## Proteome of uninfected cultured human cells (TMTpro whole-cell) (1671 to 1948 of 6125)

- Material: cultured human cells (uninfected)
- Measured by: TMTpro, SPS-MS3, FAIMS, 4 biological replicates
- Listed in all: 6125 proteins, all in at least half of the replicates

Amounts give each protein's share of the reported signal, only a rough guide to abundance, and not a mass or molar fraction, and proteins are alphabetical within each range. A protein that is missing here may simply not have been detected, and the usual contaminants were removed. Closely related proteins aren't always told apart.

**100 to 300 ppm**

| gene | accession | name |
| --- | --- | --- |
| ABCB7 | O75027 | Iron-sulfur clusters transporter ABCB7, mitochondrial |
| ABCE1 | P61221 | ATP-binding cassette sub-family E member 1 |
| ADAM9 | Q13443 | Disintegrin and metalloproteinase domain-containing protein 9 |
| ANAPC7 | Q9UJX3 | Anaphase-promoting complex subunit 7 |
| APOOL | Q6UXV4 | MICOS complex subunit MIC27 |
| AQR | O60306 | RNA helicase aquarius |
| ARGLU1 | Q9NWB6 | Arginine and glutamate-rich protein 1 |
| ARHGDIA | P52565 | Rho GDP-dissociation inhibitor 1 |
| ARID1B | Q8NFD5 | AT-rich interactive domain-containing protein 1B |
| ATF7IP | Q6VMQ6 | Activating transcription factor 7-interacting protein 1 |
| ATP5PB | P24539 | ATP synthase peripheral stalk subunit b, mitochondrial |
| BAG3 | O95817 | BAG family molecular chaperone regulator 3 |
| BAX | Q07812 | Apoptosis regulator BAX |
| BRD7 | Q9NPI1 | Bromodomain-containing protein 7 |
| BRIX1 | Q8TDN6 | Ribosome biogenesis protein BRX1 homolog |
| C1QBP | Q07021 | Complement component 1 Q subcomponent-binding protein, mitochondrial |
| CBX8 | Q9HC52 | Chromobox protein homolog 8 |
| CCDC59 | Q9P031 | Thyroid transcription factor 1-associated protein 26 |
| CCDC93 | Q567U6 | Coiled-coil domain-containing protein 93 |
| CD47 | Q08722 | Leukocyte surface antigen CD47 |
| CDK2 | P24941 | Cyclin-dependent kinase 2 |
| CDKAL1 | Q5VV42 | Threonylcarbamoyladenosine tRNA methylthiotransferase |
| CENPV | Q7Z7K6 | Centromere protein V |
| CLNS1A | P54105 | Methylosome subunit pICln |
| CLPP | Q16740 | ATP-dependent Clp protease proteolytic subunit, mitochondrial |
| CNBP | P62633 | CCHC-type zinc finger nucleic acid binding protein |
| COIL | P38432 | Coilin |
| CRYZ | Q08257 | Quinone oxidoreductase |
| CSNK2A1/CSNK2A3 | P68400 | Casein kinase II subunit alpha |
| CSNK2B | P67870 | Casein kinase II subunit beta |
| CTSB | P07858 | Cathepsin B |
| CUL3 | Q13618 | Cullin-3 |
| DCAF13 | Q9NV06 | DDB1- and CUL4-associated factor 13 |
| DNAJC8 | O75937 | DnaJ homolog subfamily C member 8 |
| DNM1L | O00429 | Dynamin-1-like protein |
| DPYSL2 | Q16555 | Dihydropyrimidinase-related protein 2 |
| ECPAS | Q5VYK3 | Proteasome adapter and scaffold protein ECM29 |
| EDIL3 | O43854 | EGF-like repeat and discoidin I-like domain-containing protein 3 |
| EEF1A2 | Q05639 | Elongation factor 1-alpha 2 |
| EHD2 | Q9NZN4 | EH domain-containing protein 2 |
| EIF3J | O75822 | Eukaryotic translation initiation factor 3 subunit J |
| EIF3M | Q7L2H7 | Eukaryotic translation initiation factor 3 subunit M |
| ELOA | Q14241 | Elongin-A |
| ENY2 | Q9NPA8 | Transcription and mRNA export factor ENY2 |
| ERAL1 | O75616 | GTPase Era, mitochondrial |
| EXD2 | Q9NVH0 | Exonuclease 3'-5' domain-containing protein 2 |
| EXOSC6 | Q5RKV6 | Exosome complex component MTR3 |
| FAF2 | Q96CS3 | FAS-associated factor 2 |
| FARSA | Q9Y285 | Phenylalanine--tRNA ligase alpha subunit |
| FAT1 | Q14517 | Protocadherin Fat 1 |
| FDX2 | Q6P4F2 | Ferredoxin-2, mitochondrial |
| FKBP11 | Q9NYL4 | Peptidyl-prolyl cis-trans isomerase FKBP11 |
| FLOT1 | O75955 | Flotillin-1 |
| GALNT7 | Q86SF2 | N-acetylgalactosaminyltransferase 7 |
| GINS4 | Q9BRT9 | DNA replication complex GINS protein SLD5 |
| GOLGA5 | Q8TBA6 | Golgin subfamily A member 5 |
| GPS2 | Q13227 | G protein pathway suppressor 2 |
| GSS | P48637 | Glutathione synthetase |
| GTPBP1 | O00178 | GTP-binding protein 1 |
| HBS1L | Q9Y450 | HBS1-like protein |
| HCCS | P53701 | Holocytochrome c-type synthase |
| HLA-A | P04439 | HLA class I histocompatibility antigen, A alpha chain |
| HMG20B | Q9P0W2 | SWI/SNF-related matrix-associated actin-dependent regulator of chromatin subfamily E member 1-related |
| IMPDH1 | P20839 | Inosine-5'-monophosphate dehydrogenase 1 |
| ISY1 | Q9ULR0 | Pre-mRNA-splicing factor ISY1 homolog |
| ITPR3 | Q14573 | Inositol 1,4,5-trisphosphate-gated calcium channel ITPR3 |
| KAT7 | O95251 | Histone acetyltransferase KAT7 |
| KIFC1 | Q9BW19 | Kinesin-like protein KIFC1 |
| KPNA1 | P52294 | Importin subunit alpha-5 |
| LIMS1 | P48059 | LIM and senescent cell antigen-like-containing domain protein 1 |
| LSM7 | Q9UK45 | U6 snRNA-associated Sm-like protein LSm7 |
| LYPLA1 | O75608 | Acyl-protein thioesterase 1 |
| MACROD1 | Q9BQ69 | ADP-ribose glycohydrolase MACROD1 |
| MAP2K2 | P36507 | Dual specificity mitogen-activated protein kinase kinase 2 |
| MCTS1 | Q9ULC4 | Malignant T-cell-amplified sequence 1 |
| MED17 | Q9NVC6 | Mediator of RNA polymerase II transcription subunit 17 |
| MGAT1 | P26572 | Alpha-1,3-mannosyl-glycoprotein 2-beta-N-acetylglucosaminyltransferase |
| MIPEP | Q99797 | Mitochondrial intermediate peptidase |
| MMGT1 | Q8N4V1 | ER membrane protein complex subunit 5 |
| MORC2 | Q9Y6X9 | ATPase MORC2 |
| MPDZ | O75970 | Multiple PDZ domain protein |
| MRC2 | Q9UBG0 | C-type mannose receptor 2 |
| MRPL16 | Q9NX20 | Large ribosomal subunit protein uL16m |
| MRPL17 | Q9NRX2 | Large ribosomal subunit protein bL17m |
| MRPL4 | Q9BYD3 | Large ribosomal subunit protein uL4m |
| MRPL40 | Q9NQ50 | Large ribosomal subunit protein mL40 |
| MRPL57 | Q9BQC6 | Large ribosomal subunit protein mL63 |
| MRPS27 | Q92552 | Small ribosomal subunit protein mS27 |
| MTCL1 | Q9Y4B5 | Microtubule cross-linking factor 1 |
| MTHFD2 | P13995 | Bifunctional methylenetetrahydrofolate dehydrogenase/cyclohydrolase, mitochondrial |
| MYG1 | Q9HB07 | MYG1 exonuclease |
| NANS | Q9NR45 | N-acetylneuraminate-9-phosphate synthase |
| NAXE | Q8NCW5 | NAD(P)H-hydrate epimerase |
| NHERF2 | Q15599 | Na(+)/H(+) exchange regulatory cofactor NHE-RF2 |
| NLN | Q9BYT8 | Neurolysin, mitochondrial |
| NOC2L | Q9Y3T9 | Nucleolar complex protein 2 homolog |
| NUTF2 | P61970 | Nuclear transport factor 2 |
| PAFAH1B3 | Q15102 | Platelet-activating factor acetylhydrolase IB subunit alpha1 |
| PALS2 | Q9NZW5 | Protein PALS2 |
| PDCD4 | Q53EL6 | Programmed cell death protein 4 |
| PELP1 | Q8IZL8 | Proline-, glutamic acid- and leucine-rich protein 1 |
| PHF14 | O94880 | PHD finger protein 14 |
| PHF5A | Q7RTV0 | PHD finger-like domain-containing protein 5A |
| PLA2G4A | P47712 | Cytosolic phospholipase A2 |
| POLR2L | P62875 | DNA-directed RNA polymerases I, II, and III subunit RPABC5 |
| POP7 | O75817 | Ribonuclease P protein subunit p20 |
| PTRH1 | Q86Y79 | Peptidyl-tRNA hydrolase |
| PUM1 | Q14671 | Pumilio homolog 1 |
| PURA | Q00577 | Transcriptional activator protein Pur-alpha |
| PUS7 | Q96PZ0 | Pseudouridylate synthase 7 homolog |
| QSER1 | Q2KHR3 | Glutamine and serine-rich protein 1 |
| RBBP6 | Q7Z6E9 | E3 ubiquitin-protein ligase RBBP6 |
| RBM8A | Q9Y5S9 | RNA-binding protein 8A |
| RECQL | P46063 | ATP-dependent DNA helicase Q1 |
| RING1 | Q06587 | E3 ubiquitin-protein ligase RING1 |
| RNASEH2B | Q5TBB1 | Ribonuclease H2 subunit B |
| ROCK2 | O75116 | Rho-associated protein kinase 2 |
| RPS6KA3 | P51812 | Ribosomal protein S6 kinase alpha-3 |
| SCAF1 | Q9H7N4 | Splicing factor, arginine/serine-rich 19 |
| SEC13 | A8MXL6 | Protein SEC13 homolog |
| SENP1 | Q9P0U3 | Sentrin-specific protease 1 |
| SLC12A2 | P55011 | Solute carrier family 12 member 2 |
| SLC25A19 | Q9HC21 | Mitochondrial thiamine pyrophosphate carrier |
| SLC27A4 | Q6P1M0 | Long-chain fatty acid transport protein 4 |
| SNX12 | Q9UMY4 | Sorting nexin-12 |
| SORD | Q00796 | Sorbitol dehydrogenase |
| SPART | Q8N0X7 | Spartin |
| SRP19 | P09132 | Signal recognition particle 19 kDa protein |
| SRSF4 | Q08170 | Serine/arginine-rich splicing factor 4 |
| STK26 | Q9P289 | Serine/threonine-protein kinase 26 |
| STOM | P27105 | Stomatin |
| SUPT4H1 | P63272 | Transcription elongation factor SPT4 |
| SWAP70 | Q9UH65 | Switch-associated protein 70 |
| TAF1C | Q15572 | TATA box-binding protein-associated factor RNA polymerase I subunit C |
| TCF20 | Q9UGU0 | Transcription factor 20 |
| TES | Q9UGI8 | Testin |
| TFCP2 | Q12800 | Alpha-globin transcription factor CP2 |
| THOC3 | Q96J01 | THO complex subunit 3 |
| THUMPD3 | Q9BV44 | tRNA (guanine(6)-N(2))-methyltransferase THUMP3 |
| TMX1 | Q9H3N1 | Thioredoxin-related transmembrane protein 1 |
| TRIR | Q9BQ61 | Telomerase RNA component interacting RNase |
| TUBB6 | Q9BUF5 | Tubulin beta-6 chain |
| TXLNG | Q9NUQ3 | Gamma-taxilin |
| UBE2N | P61088 | Ubiquitin-conjugating enzyme E2 N |
| VIRMA | Q69YN4 | Protein virilizer homolog |
| WASL | O00401 | Actin nucleation-promoting factor WASL |
| WDR46 | O15213 | WD repeat-containing protein 46 |
| WRNIP1 | Q96S55 | ATPase WRNIP1 |
| ZC3H4 | Q9UPT8 | Zinc finger CCCH domain-containing protein 4 |
| ZMYM4 | Q5VZL5 | Zinc finger MYM-type protein 4 |
| ZNF593 | O00488 | Zinc finger protein 593 |

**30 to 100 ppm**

| gene | accession | name |
| --- | --- | --- |
| AATF | Q9NY61 | Protein AATF |
| ACOT7 | O00154 | Cytosolic acyl coenzyme A thioester hydrolase |
| AHSA1 | O95433 | Activator of 90 kDa heat shock protein ATPase homolog 1 |
| AK1 | P00568 | Adenylate kinase isoenzyme 1 |
| ALDH6A1 | Q02252 | Methylmalonate-semialdehyde/malonate-semialdehyde dehydrogenase [acylating], mitochondrial |
| ANP32B | Q92688 | Acidic leucine-rich nuclear phosphoprotein 32 family member B |
| APEH | P13798 | Acylamino-acid-releasing enzyme |
| APP | P05067 | Amyloid-beta precursor protein |
| APRT | P07741 | Adenine phosphoribosyltransferase |
| ARF1/ARF3 | P84077 | ADP-ribosylation factor 1 |
| ARHGAP21 | Q5T5U3 | Rho GTPase-activating protein 21 |
| ATP5PF | P18859 | ATP synthase peripheral stalk subunit F6, mitochondrial |
| ATXN10 | Q9UBB4 | Ataxin-10 |
| AURKB | Q96GD4 | Aurora kinase B |
| BLM | P54132 | RecQ-like DNA helicase BLM |
| BRD3 | Q15059 | Bromodomain-containing protein 3 |
| CCNT1 | O60563 | Cyclin-T1 |
| CDCA7L | Q96GN5 | Cell division cycle-associated 7-like protein |
| CHD7 | Q9P2D1 | Chromodomain-helicase-DNA-binding protein 7 |
| CMTR1 | Q8N1G2 | Cap-specific mRNA (nucleoside-2'-O-)-methyltransferase 1 |
| COA4 | Q9NYJ1 | Cytochrome c oxidase assembly factor 4 homolog, mitochondrial |
| COL3A1 | P02461 | Collagen alpha-1(III) chain |
| COPS2 | P61201 | COP9 signalosome complex subunit 2 |
| COX7C | P15954 | Cytochrome c oxidase subunit 7C, mitochondrial |
| CPD | O75976 | Carboxypeptidase D |
| CRKL | P46109 | Crk-like protein |
| CSTF2 | P33240 | Cleavage stimulation factor subunit 2 |
| CYB5R3 | P00387 | NADH-cytochrome b5 reductase 3 |
| DECR1 | Q16698 | 2,4-dienoyl-CoA reductase [(3E)-enoyl-CoA-producing], mitochondrial |
| DNAJC11 | Q9NVH1 | DnaJ homolog subfamily C member 11 |
| EHBP1 | Q8NDI1 | EH domain-binding protein 1 |
| EMG1 | Q92979 | Ribosomal RNA small subunit methyltransferase NEP1 |
| ERGIC3 | Q9Y282 | Endoplasmic reticulum-Golgi intermediate compartment protein 3 |
| EXOSC1 | Q9Y3B2 | Exosome complex component CSL4 |
| EXOSC2 | Q13868 | Exosome complex component RRP4 |
| FAM98A | Q8NCA5 | Protein FAM98A |
| FLOT2 | Q14254 | Flotillin-2 |
| FRG1 | Q14331 | Protein FRG1 |
| GCDH | Q92947 | Glutaryl-CoA dehydrogenase, mitochondrial |
| GLA | P06280 | Alpha-galactosidase A |
| GPKOW | Q92917 | G-patch domain and KOW motifs-containing protein |
| GPX8 | Q8TED1 | Probable glutathione peroxidase 8 |
| GRN | P28799 | Progranulin |
| GTF3C5 | Q9Y5Q8 | General transcription factor 3C polypeptide 5 |
| HECTD1 | Q9ULT8 | E3 ubiquitin-protein ligase HECTD1 |
| HINT2 | Q9BX68 | Adenosine 5'-monophosphoramidase HINT2 |
| HLA-C | P10321 | HLA class I histocompatibility antigen, C alpha chain |
| HMOX2 | P30519 | Heme oxygenase 2 |
| IDI1 | Q13907 | Isopentenyl-diphosphate Delta-isomerase 1 |
| INTS12 | Q96CB8 | Integrator complex subunit 12 |
| ITPRID2 | P28290 | Protein ITPRID2 |
| KRI1 | Q8N9T8 | Protein KRI1 homolog |
| LBR | Q14739 | Delta(14)-sterol reductase LBR |
| LUC7L3 | O95232 | Luc7-like protein 3 |
| MAFK | O60675 | Transcription factor MafK |
| MAN2A1 | Q16706 | Alpha-mannosidase 2 |
| MCM3AP | O60318 | Germinal-center associated nuclear protein |
| MED15 | Q96RN5 | Mediator of RNA polymerase II transcription subunit 15 |
| METAP2 | P50579 | Methionine aminopeptidase 2 |
| MIDEAS | Q6PJG2 | Mitotic deacetylase-associated SANT domain protein |
| MORF4L1 | Q9UBU8 | Mortality factor 4-like protein 1 |
| MRPL42 | Q9Y6G3 | Large ribosomal subunit protein mL42 |
| MTCH2 | E9PIE4 | Mitochondrial carrier homolog 2 |
| MTR | Q99707 | Methionine synthase |
| MVP | Q14764 | Major vault protein |
| MYCBP | Q99417 | c-Myc-binding protein |
| MYCBP2 | O75592 | E3 ubiquitin-protein ligase MYCBP2 |
| MYPN | Q86TC9 | Myopalladin |
| NCS1 | P62166 | Neuronal calcium sensor 1 |
| NDUFB1 | O75438 | NADH dehydrogenase [ubiquinone] 1 beta subcomplex subunit 1 |
| NDUFB3 | O43676 | NADH dehydrogenase [ubiquinone] 1 beta subcomplex subunit 3 |
| NDUFS5 | O43920 | NADH dehydrogenase [ubiquinone] iron-sulfur protein 5 |
| NIBAN2 | Q96TA1 | Protein Niban 2 |
| NIP7 | Q9Y221 | 60S ribosome subunit biogenesis protein NIP7 homolog |
| NOTCH2 | Q04721 | Neurogenic locus notch homolog protein 2 |
| NPLOC4 | Q8TAT6 | Nuclear protein localization protein 4 homolog |
| NPR3 | P17342 | Atrial natriuretic peptide receptor 3 |
| NQO2 | P16083 | Ribosyldihydronicotinamide dehydrogenase [quinone] |
| NSUN5 | Q96P11 | 28S rRNA (cytosine-C(5))-methyltransferase |
| NUSAP1 | Q9BXS6 | Nucleolar and spindle-associated protein 1 |
| OSBPL8 | Q9BZF1 | Oxysterol-binding protein-related protein 8 |
| PAWR | Q96IZ0 | PRKC apoptosis WT1 regulator protein |
| PDZD11 | Q5EBL8 | PDZ domain-containing protein 11 |
| PKP3 | Q9Y446 | Plakophilin-3 |
| PLK1 | P53350 | Serine/threonine-protein kinase PLK1 |
| POGLUT2 | Q6UW63 | Protein O-glucosyltransferase 2 |
| POLR2C | P19387 | DNA-directed RNA polymerase II subunit RPB3 |
| PREB | Q9HCU5 | Guanine nucleotide-exchange factor SEC12 |
| PRKRA | O75569 | Interferon-inducible double-stranded RNA-dependent protein kinase activator A |
| PSMA3 | P25788 | Proteasome subunit alpha type-3 |
| PUS1 | Q9Y606 | Pseudouridylate synthase 1 homolog |
| QDPR | P09417 | Dihydropteridine reductase |
| RAI1 | Q7Z5J4 | Retinoic acid-induced protein 1 |
| RBM12B | Q8IXT5 | RNA-binding protein 12B |
| RBM27 | Q9P2N5 | RNA-binding protein 27 |
| RCL1 | Q9Y2P8 | RNA 3'-terminal phosphate cyclase-like protein |
| RPL29 | P47914 | Large ribosomal subunit protein eL29 |
| RUFY1 | Q96T51 | RUN and FYVE domain-containing protein 1 |
| S100A10 | P60903 | Protein S100-A10 |
| SCRN1 | Q12765 | Secernin-1 |
| SPDL1 | Q96EA4 | Protein Spindly |
| SPR | P35270 | Sepiapterin reductase |
| STAT3 | P40763 | Signal transducer and activator of transcription 3 |
| STEEP1 | Q9H5V9 | STING ER exit protein |
| STK3 | Q13188 | Serine/threonine-protein kinase 3 |
| SUN1 | O94901 | SUN domain-containing protein 1 |
| SUPV3L1 | Q8IYB8 | ATP-dependent RNA helicase SUPV3L1, mitochondrial |
| TAPBP | O15533 | Tapasin |
| TBCB | Q99426 | Tubulin-folding cofactor B |
| TCEA1 | P23193 | Transcription elongation factor A protein 1 |
| TIA1 | P31483 | Cytotoxic granule associated RNA binding protein TIA1 |
| TIMM8B | Q9Y5J9 | Mitochondrial import inner membrane translocase subunit Tim8 B |
| TMF1 | P82094 | TATA element modulatory factor |
| TOX4 | O94842 | TOX high mobility group box family member 4 |
| TP53RK | Q96S44 | EKC/KEOPS complex subunit TP53RK |
| TRIAP1 | O43715 | TP53-regulated inhibitor of apoptosis 1 |
| TRIP6 | Q15654 | Thyroid receptor-interacting protein 6 |
| TXNDC9 | O14530 | Thioredoxin domain-containing protein 9 |
| UAP1 | Q16222 | UDP-N-acetylhexosamine pyrophosphorylase |
| UBAP2 | Q5T6F2 | Ubiquitin-associated protein 2 |
| UPF3B | Q9BZI7 | Regulator of nonsense transcripts 3B |
| USF2 | Q15853 | Upstream stimulatory factor 2 |
| USP48 | Q86UV5 | Ubiquitin carboxyl-terminal hydrolase 48 |
| UTP4 | Q969X6 | U3 small nucleolar RNA-associated protein 4 homolog |
| WDR18 | Q9BV38 | WD repeat-containing protein 18 |
| WDR36 | Q8NI36 | WD repeat-containing protein 36 |
| YTHDC1 | Q96MU7 | YTH domain-containing protein 1 |